## Methylmaleic acid

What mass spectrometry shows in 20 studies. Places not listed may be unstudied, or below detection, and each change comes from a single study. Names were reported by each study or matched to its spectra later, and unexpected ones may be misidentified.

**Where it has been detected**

- urine (Homo sapiens); 2 studies
- eggs (Aedes albopictus); 1 study
- bulb (Allium sativum); 1 study
- inflorescence (Arabidopsis thaliana); 1 study
- leaf (Arabidopsis thaliana); 1 study
- root (Arabidopsis thaliana); 1 study
- cultured cells (Bacillus subtilis); 1 study
- cultured cells (Beauveria bassiana); 1 study
- blood plasma (Bos taurus); 1 study
- uterine fluid (Bos taurus); 1 study
- whole larvae (Centroptilum triangulifer); 1 study
- fruit (Fragaria x ananassa); 1 study
- blood serum (Homo sapiens); 1 study
- blood plasma (Homo sapiens); 1 study
- sputum (Homo sapiens); 1 study
- BeWo cells (Homo sapiens); 1 study
- feces (Homo sapiens); 1 study
- leaf (Lactuca sativa); 1 study
- fruit (Malus domestica); 1 study
- glioblastoma neurospheres (Mus musculus); 1 study
- bone marrow-derived macrophages (Mus musculus); 1 study
- cultured cells (Mycobacterium tuberculosis); 1 study
- leaf (Ocimum basilicum); 1 study
- leaf (Panicum maximum); 1 study
- fruit (Solanum lycopersicum); 1 study

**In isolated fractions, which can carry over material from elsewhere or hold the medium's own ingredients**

- cultured cells, culture medium (Escherichia coli); 1 study

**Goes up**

- Bacillus subtilis yqgC sodA double mutant cells grown in LB | 0.15 mM MnCl2 vs untreated | 4.5-fold (n=3)
- Bacillus subtilis yqgC sodA double mutant cells grown in LB vs Bacillus subtilis CU1065 cells grown in LB | yqgC sodA mutant vs wild type, both with 0.15 mM MnCl2 | 3-fold (n=3)
- Bacillus subtilis CU1065 cells grown in LB | 0.15 mM MnCl2 for 60 min vs untreated, mneP mneS deletion | 2.3-fold (n=3)

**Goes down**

- Bacillus subtilis sodA mutant cells grown in LB | 0.15 mM MnCl2 vs untreated | 1.6-fold (n=3)
- urine of patients with lung cancer | last week before death vs more than 12 weeks before death | 1.9-fold (n=26)
- urine of patients with lung cancer | 2 weeks before death vs more than 12 weeks before death | 2.6-fold (n=18)